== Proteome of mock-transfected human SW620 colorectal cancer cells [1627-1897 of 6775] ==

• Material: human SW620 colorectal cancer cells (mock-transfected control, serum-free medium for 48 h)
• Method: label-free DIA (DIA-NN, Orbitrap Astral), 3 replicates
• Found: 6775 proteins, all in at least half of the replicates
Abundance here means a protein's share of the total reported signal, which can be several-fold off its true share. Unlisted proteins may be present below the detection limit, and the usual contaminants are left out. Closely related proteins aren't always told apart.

• SEC16A – Protein transport protein Sec16A — 97 ppm
• ATP1B1 – Sodium/potassium-transporting ATPase subunit beta-1 — 97 ppm
• TOR1AIP1 – Torsin-1A-interacting protein 1 — 97 ppm
• DNAJB6 – DnaJ homolog subfamily B member 6 — 97 ppm
• POLA1 – DNA polymerase alpha catalytic subunit — 97 ppm
• ESYT2 – Extended synaptotagmin-2 — 97 ppm
• FDPS – Farnesyl pyrophosphate synthase — 97 ppm
• RBBP6 – E3 ubiquitin-protein ligase RBBP6 — 97 ppm
• RRS1 – Ribosome biogenesis regulatory protein homolog — 96 ppm
• FHL2 – Four and a half LIM domains protein 2 — 96 ppm
• STX8 – Syntaxin-8 — 96 ppm
• CAVIN1 – Caveolae-associated protein 1 — 96 ppm
• DBN1 – Drebrin — 96 ppm
• ARL2 – ADP-ribosylation factor-like protein 2 — 96 ppm
• RBM41 – RNA-binding protein 41 — 96 ppm
• SMARCC2 – SWI/SNF complex subunit SMARCC2 — 96 ppm
• PALD1 – Paladin — 96 ppm
• UBLCP1 – Ubiquitin-like domain-containing CTD phosphatase 1 — 96 ppm
• LMCD1 – LIM and cysteine-rich domains protein 1 — 95 ppm
• TJP2 – Tight junction protein 2 — 95 ppm
• SLX9 – Ribosome biogenesis protein SLX9 homolog — 95 ppm
• QNG1 – Queuosine 5'-phosphate N-glycosylase/hydrolase — 95 ppm
• LSG1 – Large subunit GTPase 1 homolog — 95 ppm
• WDR3 – WD repeat-containing protein 3 — 95 ppm
• LYN – Tyrosine-protein kinase Lyn — 95 ppm
• DHRS7 – Dehydrogenase/reductase SDR family member 7 — 95 ppm
• RBM15 – RNA-binding protein 15 — 95 ppm
• SEC63 – Translocation protein SEC63 homolog — 95 ppm
• LANCL2 – LanC-like protein 2 — 95 ppm
• CDK11B – Cyclin-dependent kinase 11B — 94 ppm
• MRPL43 – Large ribosomal subunit protein mL43 — 94 ppm
• SYK – Tyrosine-protein kinase SYK — 94 ppm
• MRPL22 – Large ribosomal subunit protein uL22m — 94 ppm
• TMEM106B – Transmembrane protein 106B — 94 ppm
• UNG – Uracil-DNA glycosylase — 94 ppm
• NBN – Nibrin — 94 ppm
• SNTB2 – Beta-2-syntrophin — 94 ppm
• CPPED1 – Serine/threonine-protein phosphatase CPPED1 — 93 ppm
• STT3B – Dolichyl-diphosphooligosaccharide--protein glycosyltransferase subunit STT3B — 93 ppm
• ATXN10 – Ataxin-10 — 93 ppm
• MRPS18B – Small ribosomal subunit protein mS40 — 93 ppm
• ATP5PD – ATP synthase peripheral stalk subunit d, mitochondrial — 93 ppm
• FUS – RNA-binding protein FUS — 93 ppm
• TIMM50 – Mitochondrial import inner membrane translocase subunit TIM50 — 93 ppm
• PAFAH1B2 – Platelet-activating factor acetylhydrolase IB subunit alpha2 — 93 ppm
• EIF4A2 – Eukaryotic initiation factor 4A-II — 93 ppm
• HIBCH – 3-hydroxyisobutyryl-CoA hydrolase, mitochondrial — 93 ppm
• SMNDC1 – Survival of motor neuron-related-splicing factor 30 — 92 ppm
• OGA – Protein O-GlcNAcase — 92 ppm
• SGTA – Small glutamine-rich tetratricopeptide repeat-containing protein alpha — 92 ppm
• BCCIP – BRCA2 and CDKN1A-interacting protein — 92 ppm
• CSK – Tyrosine-protein kinase CSK — 92 ppm
• UHRF1 – E3 ubiquitin-protein ligase UHRF1 — 92 ppm
• STK26 – Serine/threonine-protein kinase 26 — 92 ppm
• MBNL1 – Muscleblind-like protein 1 — 92 ppm
• HSPA14 – Heat shock 70 kDa protein 14 — 92 ppm
• SNX9 – Sorting nexin-9 — 92 ppm
• ATAD3A – ATPase family AAA domain-containing protein 3A — 92 ppm
• ALG5 – Dolichyl-phosphate beta-glucosyltransferase — 92 ppm
• PDLIM5 – PDZ and LIM domain protein 5 — 92 ppm
• LIMA1 – LIM domain and actin-binding protein 1 — 91 ppm
• TXLNG – Gamma-taxilin — 91 ppm
• HSPA4L – Heat shock 70 kDa protein 4L — 91 ppm
• DDX50 – ATP-dependent RNA helicase DDX50 — 91 ppm
• DHX38 – Pre-mRNA-splicing factor ATP-dependent RNA helicase PRP16 — 91 ppm
• SLC7A1 – High affinity cationic amino acid transporter 1 — 91 ppm
• TPD52 – Tumor protein D52 — 91 ppm
• MRPL10 – Large ribosomal subunit protein uL10m — 91 ppm
• ERLIN1 – Erlin-1 — 91 ppm
• MRPL3 – Large ribosomal subunit protein uL3m — 91 ppm
• TMOD3 – Tropomodulin-3 — 91 ppm
• SLK – STE20-like serine/threonine-protein kinase — 91 ppm
• PRPSAP2 – Phosphoribosyl pyrophosphate synthase-associated protein 2 — 91 ppm
• GPKOW – G-patch domain and KOW motifs-containing protein — 91 ppm
• MPI – Mannose-6-phosphate isomerase — 91 ppm
• RAP2B – Ras-related protein Rap-2b — 90 ppm
• STARD9 – StAR-related lipid transfer protein 9 — 90 ppm
• SON – Protein SON — 90 ppm
• NOP14 – Nucleolar protein 14 — 90 ppm
• NMT1 – Glycylpeptide N-tetradecanoyltransferase 1 — 90 ppm
• PAK1IP1 – p21-activated protein kinase-interacting protein 1 — 90 ppm
• UBFD1 – Ubiquitin domain-containing protein UBFD1 — 90 ppm
• PTPA – Serine/threonine-protein phosphatase 2A activator — 90 ppm
• EXOSC8 – Exosome complex component RRP43 — 90 ppm
• L2HGDH – L-2-hydroxyglutarate dehydrogenase, mitochondrial — 90 ppm
• LIMS1 – LIM and senescent cell antigen-like-containing domain protein 1 — 90 ppm
• C1orf122 – Uncharacterized protein C1orf122 — 90 ppm
• COLGALT1 – Procollagen galactosyltransferase 1 — 90 ppm
• KDM5C – Lysine-specific demethylase 5C — 90 ppm
• GPHN – Gephyrin — 89 ppm
• NCBP2 – Nuclear cap-binding protein subunit 2 — 89 ppm
• MRPL21 – Large ribosomal subunit protein bL21m — 89 ppm
• HGS – Hepatocyte growth factor-regulated tyrosine kinase substrate — 89 ppm
• RAB28 – Ras-related protein Rab-28 — 89 ppm
• NDUFA12 – NADH dehydrogenase [ubiquinone] 1 alpha subcomplex subunit 12 — 89 ppm
• HSDL2 – Hydroxysteroid dehydrogenase-like protein 2 — 89 ppm
• PELP1 – Proline-, glutamic acid- and leucine-rich protein 1 — 89 ppm
• CCDC12 – Coiled-coil domain-containing protein 12 — 89 ppm
• UPP1 – Uridine phosphorylase 1 — 89 ppm
• PMM2 – Phosphomannomutase 2 — 89 ppm
• SEMA4C – Semaphorin-4C — 89 ppm
• CSNK2A2 – Casein kinase II subunit alpha' — 89 ppm
• SPTLC1 – Serine palmitoyltransferase 1 — 89 ppm
• MAP7 – Ensconsin — 89 ppm
• FLII – Protein flightless-1 homolog — 89 ppm
• EXOSC6 – Exosome complex component MTR3 — 89 ppm
• PDE12 – 2',5'-phosphodiesterase 12 — 89 ppm
• RBM17 – Splicing factor 45 — 89 ppm
• SEPHS1 – Selenide, water dikinase 1 — 89 ppm
• GALNT3 – Polypeptide N-acetylgalactosaminyltransferase 3 — 89 ppm, detected in 2 of 3
• CDC123 – Translation initiation factor eIF2 assembly protein — 89 ppm
• SKIC8 – Superkiller complex protein 8 — 88 ppm
• COQ9 – Ubiquinone biosynthesis protein COQ9, mitochondrial — 88 ppm
• NOP16 – Nucleolar protein 16 — 88 ppm
• RAP1BL/RAP1B – Ras-related protein Rap-1b-like protein — 88 ppm
• UBL5 – Ubiquitin-like protein 5 — 88 ppm
• FAHD2A – Oxaloacetate tautomerase FAHD2A, mitochondrial — 88 ppm
• LRBA – Lipopolysaccharide-responsive and beige-like anchor protein — 88 ppm
• STARD10 – START domain-containing protein 10 — 88 ppm
• VRK1 – Serine/threonine-protein kinase VRK1 — 88 ppm
• HEXIM1 – Protein HEXIM1 — 88 ppm
• CPOX – Oxygen-dependent coproporphyrinogen-III oxidase, mitochondrial — 87 ppm
• PPP1R2 – Protein phosphatase inhibitor 2 — 87 ppm
• PPP3CA – Protein phosphatase 3 catalytic subunit alpha — 87 ppm
• RFC1 – Replication factor C subunit 1 — 87 ppm
• DDX24 – ATP-dependent RNA helicase DDX24 — 87 ppm
• ISG15 – Ubiquitin-like protein ISG15 — 87 ppm
• CTPS2 – CTP synthase 2 — 87 ppm
• FAM120A – Constitutive coactivator of PPAR-gamma-like protein 1 — 87 ppm
• MAD2L1 – Mitotic spindle assembly checkpoint protein MAD2A — 87 ppm
• VKORC1L1 – Vitamin K epoxide reductase complex subunit 1-like protein 1 — 87 ppm
• RAB1B – Ras-related protein Rab-1B — 87 ppm
• DDAH1 – N(G),N(G)-dimethylarginine dimethylaminohydrolase 1 — 87 ppm
• PCNX3 – Pecanex-like protein 3 — 86 ppm
• SPCS3 – Signal peptidase complex subunit 3 — 86 ppm
• PPIL1 – Peptidyl-prolyl cis-trans isomerase-like 1 — 86 ppm
• NPM3 – Nucleoplasmin-3 — 86 ppm
• UBXN1 – UBX domain-containing protein 1 — 86 ppm
• UBL4A – Ubiquitin-like protein 4A — 86 ppm
• FDXR – NADPH:adrenodoxin oxidoreductase, mitochondrial — 86 ppm
• SF1 – Splicing factor 1 — 86 ppm
• NUDT5 – ADP-sugar pyrophosphatase — 86 ppm
• NDUFAF4 – NADH dehydrogenase [ubiquinone] 1 alpha subcomplex assembly factor 4 — 86 ppm
• COX20 – Cytochrome c oxidase assembly protein COX20, mitochondrial — 86 ppm
• SRPK1 – SRSF protein kinase 1 — 86 ppm
• TMEM87A – Transmembrane protein 87A — 86 ppm
• EPS8L3 – Epidermal growth factor receptor kinase substrate 8-like protein 3 — 86 ppm
• NPLOC4 – Nuclear protein localization protein 4 homolog — 86 ppm
• UBE2Z – Ubiquitin-conjugating enzyme E2 Z — 85 ppm
• SNX2 – Sorting nexin-2 — 85 ppm
• CDK9 – Cyclin-dependent kinase 9 — 85 ppm
• THOC1 – THO complex subunit 1 — 85 ppm
• PTTG1IP – Pituitary tumor-transforming gene 1 protein-interacting protein — 85 ppm
• UQCRB – Cytochrome b-c1 complex subunit 7 — 85 ppm
• KIF2A – Kinesin-like protein KIF2A — 85 ppm
• WFS1 – Wolframin — 85 ppm
• KLC2 – Kinesin light chain 2 — 85 ppm
• GBA1 – Lysosomal acid glucosylceramidase — 85 ppm
• PLOD3 – Multifunctional procollagen lysine hydroxylase and glycosyltransferase LH3 — 85 ppm
• PPCS – Phosphopantothenate--cysteine ligase — 85 ppm
• MRPL24 – Large ribosomal subunit protein uL24m — 85 ppm
• PGM3 – Phosphoacetylglucosamine mutase — 85 ppm
• H2BC11/H2BC17/H2BC3/… – Histone H2B type 1-J — 85 ppm
• MRPS15 – Small ribosomal subunit protein uS15m — 85 ppm
• PUS7 – Pseudouridylate synthase 7 homolog — 85 ppm
• RASA3 – Ras GTPase-activating protein 3 — 85 ppm
• INTS13 – Integrator complex subunit 13 — 85 ppm
• UPF2 – Regulator of nonsense transcripts 2 — 85 ppm
• STK38L – Serine/threonine-protein kinase 38-like — 84 ppm
• ABR – Active breakpoint cluster region-related protein — 84 ppm
• ACTBL2 – Beta-actin-like protein 2 — 84 ppm
• EEA1 – Early endosome antigen 1 — 84 ppm
• ETHE1 – Persulfide dioxygenase ETHE1, mitochondrial — 84 ppm
• SLC12A7 – Solute carrier family 12 member 7 — 84 ppm
• PCID2 – PCI domain-containing protein 2 — 84 ppm
• STAG2 – Cohesin subunit SA-2 — 84 ppm
• FUNDC2 – FUN14 domain-containing protein 2 — 84 ppm
• POP1 – Ribonucleases P/MRP protein subunit POP1 — 84 ppm
• RDH11 – Retinol dehydrogenase 11 — 84 ppm
• REEP5 – Receptor expression-enhancing protein 5 — 84 ppm
• ELP1 – Elongator complex protein 1 — 84 ppm
• SDCBP – Syntenin-1 — 84 ppm
• ATP5MK – ATP synthase F(0) complex subunit k, mitochondrial — 83 ppm
• MRPL48 – Large ribosomal subunit protein mL48 — 83 ppm
• RRBP1 – Ribosome-binding protein 1 — 83 ppm
• ANKHD1 – Ankyrin repeat and KH domain-containing protein 1 — 83 ppm
• CCDC86 – Coiled-coil domain-containing protein 86 — 83 ppm
• AP1B1 – AP-1 complex subunit beta-1 — 83 ppm
• MYCBP2 – E3 ubiquitin-protein ligase MYCBP2 — 83 ppm
• MTX2 – Metaxin-2 — 83 ppm
• JPT1 – Jupiter microtubule associated homolog 1 — 83 ppm
• SUPT6H – Transcription elongation factor SPT6 — 83 ppm
• GPT2 – Alanine aminotransferase 2 — 83 ppm
• MRPL34 – Large ribosomal subunit protein bL34m — 83 ppm
• JPT2 – Jupiter microtubule associated homolog 2 — 83 ppm
• MRPL16 – Large ribosomal subunit protein uL16m — 83 ppm
• AP3D1 – AP-3 complex subunit delta-1 — 83 ppm
• UTP20 – Small subunit processome component 20 homolog — 83 ppm
• TTC1 – Tetratricopeptide repeat protein 1 — 83 ppm
• TYMS – Thymidylate synthase — 83 ppm
• SHTN1 – Shootin-1 — 82 ppm
• KIF11 – Kinesin-like protein KIF11 — 82 ppm
• TMX2 – Thioredoxin-related transmembrane protein 2 — 82 ppm
• ESRP2 – Epithelial splicing regulatory protein 2 — 82 ppm
• CTSZ – Cathepsin Z — 82 ppm
• SUMF2 – Inactive C-alpha-formylglycine-generating enzyme 2 — 82 ppm
• MRPL47 – Large ribosomal subunit protein uL29m — 82 ppm
• APPL1 – DCC-interacting protein 13-alpha — 82 ppm
• RNASEH2A – Ribonuclease H2 subunit A — 82 ppm
• CUL3 – Cullin-3 — 82 ppm
• MRPL19 – Large ribosomal subunit protein bL19m — 82 ppm
• YJU2 – Splicing factor YJU2 — 82 ppm
• SARS2 – Serine--tRNA ligase, mitochondrial — 82 ppm
• PTGES2 – Prostaglandin E synthase 2 — 82 ppm
• TSPAN6 – Tetraspanin-6 — 82 ppm
• ERMP1 – Endoplasmic reticulum metallopeptidase 1 — 82 ppm
• HLCS – Biotin--protein ligase — 82 ppm
• NCAPD2 – Condensin complex subunit 1 — 82 ppm
• MRPL13 – Large ribosomal subunit protein uL13m — 82 ppm
• DCK – Deoxycytidine kinase — 81 ppm
• NAXE – NAD(P)H-hydrate epimerase — 81 ppm
• KPNA6 – Importin subunit alpha-7 — 81 ppm
• ZW10 – Centromere/kinetochore protein zw10 homolog — 81 ppm
• FLOT2 – Flotillin-2 — 81 ppm
• TBL1XR1 – F-box-like/WD repeat-containing protein TBL1XR1 — 81 ppm
• MRPL54 – Large ribosomal subunit protein mL54 — 81 ppm
• ARL6IP4 – ADP-ribosylation factor-like protein 6-interacting protein 4 — 81 ppm
• CHAMP1 – Chromosome alignment-maintaining phosphoprotein 1 — 81 ppm
• CUL4A – Cullin-4A — 81 ppm
• HPDL – 4-hydroxyphenylpyruvate dioxygenase-like protein — 81 ppm
• OSTF1 – Osteoclast-stimulating factor 1 — 81 ppm
• CLNS1A – Methylosome subunit pICln — 81 ppm
• NHLRC2 – NHL repeat-containing protein 2 — 81 ppm
• LRRFIP1 – Leucine-rich repeat flightless-interacting protein 1 — 81 ppm
• WRNIP1 – ATPase WRNIP1 — 81 ppm
• LCMT1 – Leucine carboxyl methyltransferase 1 — 81 ppm
• TWF1 – Twinfilin-1 — 81 ppm
• PSMD10 – 26S proteasome non-ATPase regulatory subunit 10 — 81 ppm
• SRC – Proto-oncogene tyrosine-protein kinase Src — 80 ppm
• PCCB – Propionyl-CoA carboxylase beta chain, mitochondrial — 80 ppm
• NDUFAF3 – NADH dehydrogenase [ubiquinone] 1 alpha subcomplex assembly factor 3 — 80 ppm
• DCTN2 – Dynactin subunit 2 — 80 ppm
• PMPCA – Mitochondrial-processing peptidase subunit alpha — 80 ppm
• NKRF – NF-kappa-B-repressing factor — 80 ppm
• CISD2 – CDGSH iron-sulfur domain-containing protein 2 — 80 ppm
• MYL6 – Myosin light polypeptide 6 — 80 ppm
• CDC73 – Parafibromin — 80 ppm
• FIBP – Acidic fibroblast growth factor intracellular-binding protein — 80 ppm
• AAAS – Aladin — 80 ppm
• MLEC – Malectin — 80 ppm
• GLYR1 – Cytokine-like nuclear factor N-PAC — 80 ppm
• MAPK13 – Mitogen-activated protein kinase 13 — 80 ppm
• ME2 – NAD-dependent malic enzyme, mitochondrial — 80 ppm
• PCCA – Propionyl-CoA carboxylase alpha chain, mitochondrial — 79 ppm
• TXNRD2 – Thioredoxin reductase 2, mitochondrial — 79 ppm
• ACAA1 – 3-ketoacyl-CoA thiolase, peroxisomal — 79 ppm
• NPAS2 – Neuronal PAS domain-containing protein 2 — 79 ppm
• SEH1L – Nucleoporin SEH1 — 79 ppm
• GAPVD1 – GTPase-activating protein and VPS9 domain-containing protein 1 — 79 ppm
• DLG1 – Disks large homolog 1 — 79 ppm
• EIF2A – Eukaryotic translation initiation factor 2A — 79 ppm
• GATD3 – Glutamine amidotransferase-like class 1 domain-containing protein 3, mitochondrial — 79 ppm
• NUP153 – Nuclear pore complex protein Nup153 — 79 ppm
• BOP1 – Ribosome biogenesis protein BOP1 — 79 ppm
• TAP2 – Antigen peptide transporter 2 — 79 ppm
• SOX9 – Transcription factor SOX-9 — 79 ppm
• CUL2 – Cullin-2 — 79 ppm
• TNPO2 – Transportin-2 — 79 ppm
• MFAP1 – Microfibrillar-associated protein 1 — 79 ppm
• FAF1 – FAS-associated factor 1 — 79 ppm
• POLR2A – DNA-directed RNA polymerase II subunit RPB1 — 79 ppm